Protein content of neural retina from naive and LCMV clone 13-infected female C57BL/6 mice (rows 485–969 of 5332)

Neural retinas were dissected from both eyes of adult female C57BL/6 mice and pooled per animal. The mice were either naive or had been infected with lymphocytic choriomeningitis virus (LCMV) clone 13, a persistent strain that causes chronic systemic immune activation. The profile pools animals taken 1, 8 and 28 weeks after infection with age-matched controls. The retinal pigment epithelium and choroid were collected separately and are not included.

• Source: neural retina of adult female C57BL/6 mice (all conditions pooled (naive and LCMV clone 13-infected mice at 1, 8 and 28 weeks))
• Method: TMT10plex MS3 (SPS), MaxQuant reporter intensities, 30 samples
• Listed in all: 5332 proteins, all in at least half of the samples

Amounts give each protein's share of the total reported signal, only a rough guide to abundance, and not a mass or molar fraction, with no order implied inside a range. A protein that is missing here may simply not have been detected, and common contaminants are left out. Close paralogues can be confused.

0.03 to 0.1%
Gene	Protein
Ago2	Protein argonaute-2
Akr1a1	Aldo-keto reductase family 1 member A1
Aldh1l1	Cytosolic 10-formyltetrahydrofolate dehydrogenase
Aldh7a1	Alpha-aminoadipic semialdehyde dehydrogenase
Anxa1	Annexin A1
Ap3d1	AP-3 complex subunit delta-1
Api5	Apoptosis inhibitor 5
Arl3	ADP-ribosylation factor-like protein 3
Ass1	Argininosuccinate synthase
Atp1b3	Sodium/potassium-transporting ATPase subunit beta-3
Bcat1	Branched-chain-amino-acid aminotransferase, cytosolic
Ccar2	Cell cycle and apoptosis regulator protein 2
Chd4	Chromodomain-helicase-DNA-binding protein 4
Ckm	Creatine kinase M-type
Cmas	N-acylneuraminate cytidylyltransferase
Cox5a	Cytochrome c oxidase subunit 5A, mitochondrial
Ctnnb1	Catenin beta-1
Cul5	Cullin-5
Dlg4	Disks large homolog 4
Eci1	Enoyl-CoA delta isomerase 1, mitochondrial
Eef1a2	Elongation factor 1-alpha 2
Eif3a	Eukaryotic translation initiation factor 3 subunit A
Etfa	Electron transfer flavoprotein subunit alpha, mitochondrial
Farsb	Phenylalanine--tRNA ligase beta subunit
Fubp1	Far upstream element-binding protein 1
Gsta4	Glutathione S-transferase A4
Hdlbp	Vigilin
Hibadh	3-hydroxyisobutyrate dehydrogenase, mitochondrial
Hspa1a	Heat shock 70 kDa protein 1A
Mapk1	Mitogen-activated protein kinase 1
Napg	Gamma-soluble NSF attachment protein
Ndufa10	NADH dehydrogenase [ubiquinone] 1 alpha subcomplex subunit 10, mitochondrial
Nherf1	Na(+)/H(+) exchange regulatory cofactor NHE-RF1
Nipsnap2	Protein NipSnap homolog 2
Nptn	Neuroplastin
Nudc	Nuclear migration protein nudC
Oxct1	Succinyl-CoA:3-ketoacid coenzyme A transferase 1, mitochondrial
Pds5b	Sister chromatid cohesion protein PDS5 homolog B
Pdxk	Pyridoxal kinase
Phb2	Prohibitin-2
Ppa2	Inorganic pyrophosphatase 2, mitochondrial
Ppib	Peptidyl-prolyl cis-trans isomerase B
Psmd1	26S proteasome non-ATPase regulatory subunit 1
Ptbp2	Polypyrimidine tract-binding protein 2
Rab6b	Ras-related protein Rab-6B
Rack1	Small ribosomal subunit protein RACK1
Rdx	Radixin
Rnh1	Ribonuclease inhibitor
Rph3a	Rabphilin-3A
Rpl10a	Large ribosomal subunit protein uL1
Rpl12	Large ribosomal subunit protein uL11
Rpl18a	Large ribosomal subunit protein eL20
Rpl28	Large ribosomal subunit protein eL28
Rps20	Small ribosomal subunit protein uS10
Rps7	Small ribosomal subunit protein eS7
RTRAF	RNA transcription, translation and transport factor protein
Ruvbl2	RuvB-like 2
Selenbp1/Selenbp2	Methanethiol oxidase
Serbp1	SERPINE1 mRNA-binding protein 1
Slc25a11	Mitochondrial 2-oxoglutarate/malate carrier protein
Smarca5	SWI/SNF-related matrix-associated actin-dependent regulator of chromatin subfamily A member 5
Sncb	Beta-synuclein
Srsf5	Serine/arginine-rich splicing factor 5
Sub1	Activated RNA polymerase II transcriptional coactivator p15
Tmed10	Transmembrane emp24 domain-containing protein 10
Tulp1	Tubby-related protein 1
Vcl	Vinculin
Vps35	Vacuolar protein sorting-associated protein 35
Wars1	Tryptophan--tRNA ligase, cytoplasmic

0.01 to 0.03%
Gene	Name
Acaa2	3-ketoacyl-CoA thiolase, mitochondrial
Acaca	Acetyl-CoA carboxylase 1
Acad11	Acyl-CoA dehydrogenase family member 11
Acad9	Complex I assembly factor ACAD9, mitochondrial
Acadm	Medium-chain specific acyl-CoA dehydrogenase, mitochondrial
Acadvl	Very long-chain specific acyl-CoA dehydrogenase, mitochondrial
Aco1	Cytoplasmic aconitate hydratase
Acot7	Cytosolic acyl coenzyme A thioester hydrolase
Acsl1	Long-chain-fatty-acid--CoA ligase 1
Acta1	Actin, alpha skeletal muscle
Actn1	Alpha-actinin-1
Actr1a	Alpha-centractin
Actr3	Actin-related protein 3
Add3	Gamma-adducin
Adss1	Adenylosuccinate synthetase isozyme 1
Afg3l2	Mitochondrial inner membrane m-AAA protease component AFG3L2
Aifm1	Apoptosis-inducing factor 1, mitochondrial
Aipl1	Aryl-hydrocarbon-interacting protein-like 1
Ak1	Adenylate kinase isoenzyme 1
Ak3	GTP:AMP phosphotransferase AK3, mitochondrial
Aldh2	Aldehyde dehydrogenase, mitochondrial
Aldh3a1	Aldehyde dehydrogenase, dimeric NADP-preferring
Aldh3a2	Aldehyde dehydrogenase family 3 member A2
Aldh5a1	Succinate-semialdehyde dehydrogenase, mitochondrial
Aldh6a1	Methylmalonate-semialdehyde/malonate-semialdehyde dehydrogenase [acylating], mitochondrial
Aldh9a1	4-trimethylaminobutyraldehyde dehydrogenase
Alyref/Alyref2	THO complex subunit 4
Apex1	DNA repair nuclease/redox regulator APEX1
Aqp4	Aquaporin-4
Arcn1	Coatomer subunit delta
Arf5	ADP-ribosylation factor 5
Arhgap1	Rho GTPase-activating protein 1
Arhgdia	Rho GDP-dissociation inhibitor 1
Arl6	ADP-ribosylation factor-like protein 6
Arpc2	Actin-related protein 2/3 complex subunit 2
Asl	Argininosuccinate lyase
Asrgl1	Isoaspartyl peptidase/L-asparaginase
Atic	Bifunctional purine biosynthesis protein ATIC
Atp1a2	Sodium/potassium-transporting ATPase subunit alpha-2
Atp2b2	Plasma membrane calcium-transporting ATPase 2
Atp5f1d	ATP synthase F(1) complex subunit delta, mitochondrial
Atp5mg	ATP synthase F(0) complex subunit g, mitochondrial
Atp5pf	ATP synthase peripheral stalk subunit F6, mitochondrial
Atp6v1d	V-type proton ATPase subunit D
Auh	Methylglutaconyl-CoA hydratase, mitochondrial
Bbs9	Protein PTHB1
Bcap31	B-cell receptor-associated protein 31
Blmh	Bleomycin hydrolase
Bsn	Protein bassoon
Cacybp	Calcyclin-binding protein
Calu	Calumenin
Capzb	F-actin-capping protein subunit beta
Caskin1	Caskin-1
Cbr1	Carbonyl reductase [NADPH] 1
Ccar1	Cell division cycle and apoptosis regulator protein 1
Cdc5l	Cell division cycle 5-like protein
Chchd3	MICOS complex subunit Mic19
Cirbp	Cold-inducible RNA-binding protein
Ckap4	Cytoskeleton-associated protein 4
Ckap5	Cytoskeleton-associated protein 5
Clasp2	CLIP-associating protein 2
Cmpk1	UMP-CMP kinase
Cnrip1	CB1 cannabinoid receptor-interacting protein 1
Cntn1	Contactin-1
Cog2	Conserved oligomeric Golgi complex subunit 2
Copb2	Coatomer subunit beta'
Cops2	COP9 signalosome complex subunit 2
Cops4	COP9 signalosome complex subunit 4
Cops5	COP9 signalosome complex subunit 5
Coro2b	Coronin-2B
Cox4i1	Cytochrome c oxidase subunit 4 isoform 1, mitochondrial
Cox5b	Cytochrome c oxidase subunit 5B, mitochondrial
Cplx2	Complexin-2
Cplx3	Complexin-3
Cplx4	Complexin-4
Cryz	Quinone oxidoreductase
Csnk2a1	Casein kinase II subunit alpha
Ctsb	Cathepsin B
Cttn	Src substrate cortactin
Cyb5r3	NADH-cytochrome b5 reductase 3
Cycs	Cytochrome c, somatic
Cyfip2	Cytoplasmic FMR1-interacting protein 2
Dbi	Acyl-CoA-binding protein
Dcps	m7GpppX diphosphatase
Ddt	D-dopachrome decarboxylase
Ddx21	Nucleolar RNA helicase 2
Ddx3x/D1Pas1	ATP-dependent RNA helicase DDX3X
Ddx46	Probable ATP-dependent RNA helicase DDX46
Ddx6	Probable ATP-dependent RNA helicase DDX6
Dlg2	Disks large homolog 2
Dlst	Dihydrolipoyllysine-residue succinyltransferase component of 2-oxoglutarate dehydrogenase complex, mitochondrial
Dnaja2	DnaJ homolog subfamily A member 2
Dnajc5	DnaJ homolog subfamily C member 5
Dnajc6	Auxilin
Dnajc8	DnaJ homolog subfamily C member 8
Dnajc9	DnaJ homolog subfamily C member 9
Dnpep	Aspartyl aminopeptidase
Dpp6	A-type potassium channel modulatory protein DPP6
Dst	Dystonin
Dync1i2	Cytoplasmic dynein 1 intermediate chain 2
Dynll2	Dynein light chain 2, cytoplasmic
Echs1	Enoyl-CoA hydratase, mitochondrial
Eea1	Early endosome antigen 1
Eef1b	Elongation factor 1-beta
Eif1ax	Eukaryotic translation initiation factor 1A, X-chromosomal
Eif2s1	Eukaryotic translation initiation factor 2 subunit 1
Eif2s2	Eukaryotic translation initiation factor 2 subunit 2
Eif3c	Eukaryotic translation initiation factor 3 subunit C
Eif3l	Eukaryotic translation initiation factor 3 subunit L
Eif4a2	Eukaryotic initiation factor 4A-II
Eif5a	Eukaryotic translation initiation factor 5A-1
Elavl1	ELAV-like protein 1
Elob	Elongin-B
Erh	Enhancer of rudimentary homolog
Etfb	Electron transfer flavoprotein subunit beta
Etfdh	Electron transfer flavoprotein-ubiquinone oxidoreductase, mitochondrial
Ewsr1	RNA-binding protein EWS
Faim	Fas apoptotic inhibitory molecule 1
FAM120A	Constitutive coactivator of PPAR-gamma-like protein 1
Fbl	rRNA 2'-O-methyltransferase fibrillarin
Fdps	Farnesyl pyrophosphate synthase
Fkbp8	Peptidyl-prolyl cis-trans isomerase FKBP8
Gap43	Neuromodulin
Gars1	Glycine--tRNA ligase
Gatd3	Glutamine amidotransferase-like class 1 domain-containing protein 3, mitochondrial
Gbe1	1,4-alpha-glucan-branching enzyme
Gk	Glycerol kinase
Glg1	Golgi apparatus protein 1
Glyr1	Cytokine-like nuclear factor N-PAC
Gmps	GMP synthase [glutamine-hydrolyzing]
Gnai2	Guanine nucleotide-binding protein G(i) subunit alpha-2
Gnaz	Guanine nucleotide-binding protein G(z) subunit alpha
Gnb5	Guanine nucleotide-binding protein subunit beta-5
Gorasp2	Golgi reassembly-stacking protein 2
Gphn	Gephyrin
Gpm6a	Neuronal membrane glycoprotein M6-a
Gpm6b	Neuronal membrane glycoprotein M6-b
Gprin1	G protein-regulated inducer of neurite outgrowth 1
Gpx4	Phospholipid hydroperoxide glutathione peroxidase GPX4
Grhpr	Glyoxylate reductase/hydroxypyruvate reductase
Gstm5	Glutathione S-transferase Mu 5
Gstt1	Glutathione S-transferase theta-1
Hacd3	Very-long-chain (3R)-3-hydroxyacyl-CoA dehydratase 3
Hadh	Hydroxyacyl-coenzyme A dehydrogenase, mitochondrial
Hadha	Trifunctional enzyme subunit alpha, mitochondrial
Hadhb	Trifunctional enzyme subunit beta, mitochondrial
Hcfc1	Host cell factor 1
Hibch	3-hydroxyisobutyryl-CoA hydrolase, mitochondrial
Hint1	Adenosine 5'-monophosphoramidase HINT1
Hmgb3	High mobility group protein B3
Hnrnpll	Heterogeneous nuclear ribonucleoprotein L-like
Hnrnpul1	Heterogeneous nuclear ribonucleoprotein U-like protein 1
Hsd17b12	Very-long-chain 3-oxoacyl-CoA reductase
Htatsf1	17S U2 SnRNP complex component HTATSF1
Huwe1	E3 ubiquitin-protein ligase HUWE1
Hyou1	Hypoxia up-regulated protein 1
Iars1	Isoleucine--tRNA ligase, cytoplasmic
Iars2	Isoleucine--tRNA ligase, mitochondrial
Idh2	Isocitrate dehydrogenase [NADP], mitochondrial
Idh3g	Isocitrate dehydrogenase [NAD] subunit gamma 1, mitochondrial
Impa1	Inositol monophosphatase 1
Impdh2	Inosine-5'-monophosphate dehydrogenase 2
Impg2	Interphotoreceptor matrix proteoglycan 2
Ina	Alpha-internexin
Ipo7	Importin-7
Itsn1	Intersectin-1
Ivd	Isovaleryl-CoA dehydrogenase, mitochondrial
Khdrbs1	KH domain-containing, RNA-binding, signal transduction-associated protein 1
Khdrbs3	KH domain-containing, RNA-binding, signal transduction-associated protein 3
Kif2a	Kinesin-like protein KIF2A
Lancl2	LanC-like protein 2
Lasp1	LIM and SH3 domain protein 1
Lonp1	Lon protease homolog, mitochondrial
Lrp1	Prolow-density lipoprotein receptor-related protein 1
Lrrc59	Leucine-rich repeat-containing protein 59
Lsamp	Limbic system-associated membrane protein
Luc7l3	Luc7-like protein 3
Lyar	Cell growth-regulating nucleolar protein
Madd	MAP kinase-activating death domain protein
Map2k1	Dual specificity mitogen-activated protein kinase kinase 1
Mapre2	Microtubule-associated protein RP/EB family member 2
Mapre3	Microtubule-associated protein RP/EB family member 3
Mars1	Methionine--tRNA ligase, cytoplasmic
Mif	Macrophage migration inhibitory factor
Mki67	Proliferation marker protein Ki-67
Mpp4	MAGUK p55 subfamily member 4
Msi1	RNA-binding protein Musashi homolog 1
Msi2	RNA-binding protein Musashi homolog 2
Mta2	Metastasis-associated protein MTA2
Mthfd1	C-1-tetrahydrofolate synthase, cytoplasmic
Myh14	Myosin-14
Myl6	Myosin light polypeptide 6
Nadk2	NAD kinase 2, mitochondrial
Nampt	Nicotinamide phosphoribosyltransferase
Nap1l1	Nucleosome assembly protein 1-like 1
Napa	Alpha-soluble NSF attachment protein
Napb	Beta-soluble NSF attachment protein
Nars1	Asparagine--tRNA ligase, cytoplasmic
Nckap1	Nck-associated protein 1
Ndrg1	Protein NDRG1
Ndufa13	NADH dehydrogenase [ubiquinone] 1 alpha subcomplex subunit 13
Ndufa8	NADH dehydrogenase [ubiquinone] 1 alpha subcomplex subunit 8
Ndufa9	NADH dehydrogenase [ubiquinone] 1 alpha subcomplex subunit 9, mitochondrial
Ndufb11	NADH dehydrogenase [ubiquinone] 1 beta subcomplex subunit 11, mitochondrial
Ndufb5	NADH dehydrogenase [ubiquinone] 1 beta subcomplex subunit 5, mitochondrial
Ndufc2	NADH dehydrogenase [ubiquinone] 1 subunit C2
Ndufs3	NADH dehydrogenase [ubiquinone] iron-sulfur protein 3, mitochondrial
Ndufs4	NADH dehydrogenase [ubiquinone] iron-sulfur protein 4, mitochondrial
Ndufs7	NADH dehydrogenase [ubiquinone] iron-sulfur protein 7, mitochondrial
Ndufs8	NADH dehydrogenase [ubiquinone] iron-sulfur protein 8, mitochondrial
Ndufv2	NADH dehydrogenase [ubiquinone] flavoprotein 2, mitochondrial
Nebl	LIM zinc-binding domain-containing Nebulette
Nedd4	E3 ubiquitin-protein ligase NEDD4
Nfasc	Neurofascin
Nme2	Nucleoside diphosphate kinase B
Nnt	NAD(P) transhydrogenase, mitochondrial
Nomo1	BOS complex subunit NOMO1
Nop56	Nucleolar protein 56
Nop58	Nucleolar protein 58
Nrcam	Neuronal cell adhesion molecule
Nrxn3	Neurexin-3
Nsfl1c	NSFL1 cofactor p47
Ntm	Neurotrimin
Numa1	Nuclear mitotic apparatus protein 1
Oard1	ADP-ribose glycohydrolase OARD1
Oat	Ornithine aminotransferase, mitochondrial
Ola1	Obg-like ATPase 1
Oplah	5-oxoprolinase
Otub1	Ubiquitin thioesterase OTUB1
Oxr1	Oxidation resistance protein 1
Pa2g4	Proliferation-associated protein 2G4
Pafah1b1	Platelet-activating factor acetylhydrolase IB subunit beta
Paics	Bifunctional phosphoribosylaminoimidazole carboxylase/phosphoribosylaminoimidazole succinocarboxamide synthetase
Pak2	Serine/threonine-protein kinase PAK 2
Palm	Paralemmin-1
Pals2	Protein PALS2
Pc	Pyruvate carboxylase, mitochondrial
Pcbp1	Poly(rC)-binding protein 1
Pclo	Protein piccolo
Pcmt1	Protein-L-isoaspartate(D-aspartate) O-methyltransferase
Pdap1	28 kDa heat- and acid-stable phosphoprotein
Pdcd6ip	Programmed cell death 6-interacting protein
Pde6c	Cone cGMP-specific 3',5'-cyclic phosphodiesterase subunit alpha'
Pdhx	Pyruvate dehydrogenase protein X component, mitochondrial
Pfas	Phosphoribosylformylglycinamidine synthase
Pgm2l1	Glucose 1,6-bisphosphate synthase
Phb1	Prohibitin 1
Phyhipl	Phytanoyl-CoA hydroxylase-interacting protein-like
Pitpnm1	Membrane-associated phosphatidylinositol transfer protein 1
Plxnb2	Plexin-B2
Por	NADPH--cytochrome P450 reductase
Ppm1a	Protein phosphatase 1A
Ppm1b	Protein phosphatase 1B
Ppme1	Protein phosphatase methylesterase 1
Ppp1cc	Serine/threonine-protein phosphatase PP1-gamma catalytic subunit
Ppp1r7	Protein phosphatase 1 regulatory subunit 7
Ppp3ca	Protein phosphatase 3 catalytic subunit alpha
Prdx3	Thioredoxin-dependent peroxide reductase, mitochondrial
Prep	Prolyl endopeptidase
Prkacb	cAMP-dependent protein kinase catalytic subunit beta
Prkar1a	cAMP-dependent protein kinase type I-alpha regulatory subunit
Prkcb	Protein kinase C beta type
Prkcsh	Glucosidase 2 subunit beta
Prmt1	Protein arginine N-methyltransferase 1
Prom1	Prominin-1
Prpf19	Pre-mRNA-processing factor 19
Prps1	Ribose-phosphate pyrophosphokinase 1
Psat1	Phosphoserine aminotransferase
Psma1	Proteasome subunit alpha type-1
Psma2	Proteasome subunit alpha type-2
Psma3	Proteasome subunit alpha type-3
Psma4	Proteasome subunit alpha type-4
Psma5	Proteasome subunit alpha type-5
Psma7	Proteasome subunit alpha type-7
Psmb1	Proteasome subunit beta type-1
Psmb5	Proteasome subunit beta type-5
Psmb7	Proteasome subunit beta type-7
Psmc1	26S proteasome regulatory subunit 4
Psmc2	26S proteasome regulatory subunit 7
Psmc3	26S proteasome regulatory subunit 6A
Psmc4	26S proteasome regulatory subunit 6B
Psmc5	26S proteasome regulatory subunit 8
Psmc6	26S proteasome regulatory subunit 10B
Psmd11	26S proteasome non-ATPase regulatory subunit 11
Psmd13	26S proteasome non-ATPase regulatory subunit 13
Psmd3	26S proteasome non-ATPase regulatory subunit 3
Psmd5	26S proteasome non-ATPase regulatory subunit 5
Pspc1	Paraspeckle component 1
Puf60	Poly(U)-binding-splicing factor PUF60
Pvalb	Parvalbumin alpha
Qdpr	Dihydropteridine reductase
Rab14	Ras-related protein Rab-14
Rab18	Ras-related protein Rab-18
Rab1b	Ras-related protein Rab-1B
Rab2a	Ras-related protein Rab-2A
Rab35	Ras-related protein Rab-35
Rad23b	UV excision repair protein RAD23 homolog B
Rala	Ras-related protein Ral-A
Raly	RNA-binding protein Raly
Ranbp2	E3 SUMO-protein ligase RanBP2
Rars1	Arginine--tRNA ligase, cytoplasmic
Rbbp4	Histone-binding protein RBBP4
Rbm14	RNA-binding protein 14
Rbmx	RNA-binding motif protein, X chromosome
Rgs6	Regulator of G-protein signaling 6
Rhot1	Mitochondrial Rho GTPase 1
Rnmt	mRNA cap guanine-N(7) methyltransferase
RO60	RNA-binding protein Ro60
Rpl10/Rpl10l	Large ribosomal subunit protein uL16
Rpl11	Large ribosomal subunit protein uL5
Rpl17	Large ribosomal subunit protein uL22
Rpl21	Large ribosomal subunit protein eL21
Rpl23	Large ribosomal subunit protein uL14
Rpl26	Large ribosomal subunit protein uL24
Rpl27a	Large ribosomal subunit protein uL15
Rpl36a	Large ribosomal subunit protein eL42
Rpl9	Large ribosomal subunit protein uL6
Rplp2	Large ribosomal subunit protein P2
Rpn2	Dolichyl-diphosphooligosaccharide--protein glycosyltransferase subunit 2
Rps10	Small ribosomal subunit protein eS10
Rps12	Small ribosomal subunit protein eS12
Rps14	Small ribosomal subunit protein uS11
Rps16	Small ribosomal subunit protein uS9
Rps18	Small ribosomal subunit protein uS13
Rps19	Small ribosomal subunit protein eS19
Rps24	Small ribosomal subunit protein eS24
Rps4x	Small ribosomal subunit protein eS4
Rps8	Small ribosomal subunit protein eS8
Rpsa	Small ribosomal subunit protein uS2
Rufy3	Protein RUFY3
Ruvbl1	RuvB-like 1
Sacm1l	Phosphatidylinositol-3-phosphatase SAC1
Safb	Scaffold attachment factor B1
Samm50	Sorting and assembly machinery component 50 homolog
Sap18	Histone deacetylase complex subunit SAP18
Sarnp	SAP domain-containing ribonucleoprotein
Scamp1	Secretory carrier-associated membrane protein 1
Scp2	Sterol carrier protein 2
Sec22b	Vesicle-trafficking protein SEC22b
Sec31a	Protein transport protein Sec31A
Septin11	Septin-11
Septin3	Neuronal-specific septin-3
Sf1	Splicing factor 1
Sf3a3	Splicing factor 3A subunit 3
Sfn	14-3-3 protein sigma
Sfxn3	Sideroflexin-3
Skp1	S-phase kinase-associated protein 1
Slc17a7	Vesicular glutamate transporter 1
Slc1a2	Excitatory amino acid transporter 2
Slc32a1	Vesicular inhibitory amino acid transporter
Slc4a10	Sodium-driven chloride bicarbonate exchanger
Slc4a7	Sodium bicarbonate cotransporter 3
Slc6a1	Sodium- and chloride-dependent GABA transporter 1
Slmap	Sarcolemmal membrane-associated protein
Smarcc2	SWI/SNF complex subunit SMARCC2
Smchd1	Structural maintenance of chromosomes flexible hinge domain-containing protein 1
Sncg	Gamma-synuclein
Snd1	Staphylococcal nuclease domain-containing protein 1
Snrnp70	U1 small nuclear ribonucleoprotein 70 kDa
Snrpd1	Small nuclear ribonucleoprotein Sm D1
Snrpd2	Small nuclear ribonucleoprotein Sm D2
Sntb1	Beta-1-syntrophin
Spr	Sepiapterin reductase
Srp54	Signal recognition particle subunit SRP54
Srsf2	Serine/arginine-rich splicing factor 2
Srsf3	Serine/arginine-rich splicing factor 3
Stmn1	Stathmin
Supt5h	Transcription elongation factor SPT5
Sv2a	Synaptic vesicle glycoprotein 2A
Tars1	Threonine--tRNA ligase 1, cytoplasmic
Tceal5	Transcription elongation factor A protein-like 5
Tcerg1	Transcription elongation regulator 1
Tcof1	Treacle protein
Tecr	Very-long-chain enoyl-CoA reductase
Tfam	Transcription factor A, mitochondrial
Thop1	Thimet oligopeptidase
Thrap3	Thyroid hormone receptor-associated protein 3
Thumpd1	THUMP domain-containing protein 1
Thyn1	Thymocyte nuclear protein 1
Timm44	Mitochondrial import inner membrane translocase subunit TIM44
Tjp1	Tight junction protein 1
Tjp2	Tight junction protein 2
Tln1	Talin-1
Tmpo	Lamina-associated polypeptide 2, isoforms alpha/zeta
Tnr	Tenascin-R
Tppp	Tubulin polymerization-promoting protein
Tppp3	Tubulin polymerization-promoting protein family member 3
Trnt1	CCA tRNA nucleotidyltransferase 1, mitochondrial
Tsn	Translin
Tsnax	Translin-associated protein X
Ttr	Transthyretin
Tubb3	Tubulin beta-3 chain
Tubb4a	Tubulin beta-4A chain
U2af2	Splicing factor U2AF 65 kDa subunit
Ube2l3	Ubiquitin-conjugating enzyme E2 L3
Ube2m	NEDD8-conjugating enzyme Ubc12
Ube2n	Ubiquitin-conjugating enzyme E2 N
Ubtf	Nucleolar transcription factor 1
Uchl1	Ubiquitin carboxyl-terminal hydrolase isozyme L1
Uggt1	UDP-glucose:glycoprotein glucosyltransferase 1
Unc119	Protein unc-119 homolog A
Upf1	Regulator of nonsense transcripts 1
Uqcrb	Cytochrome b-c1 complex subunit 7
Uso1	General vesicular transport factor p115
Usp14	Ubiquitin carboxyl-terminal hydrolase 14
Usp7	Ubiquitin carboxyl-terminal hydrolase 7
Usp9x	Ubiquitin carboxyl-terminal hydrolase 9X
Vamp2	Vesicle-associated membrane protein 2
Vapb	Vesicle-associated membrane protein-associated protein B
Vars1	Valine--tRNA ligase
Vdac3	Non-selective voltage-gated ion channel VDAC3
Vps29	Vacuolar protein sorting-associated protein 29
Wdr7	WD repeat-containing protein 7
Ywhah	14-3-3 protein eta
Zfr	Zinc finger RNA-binding protein
Znf512	Zinc finger protein 512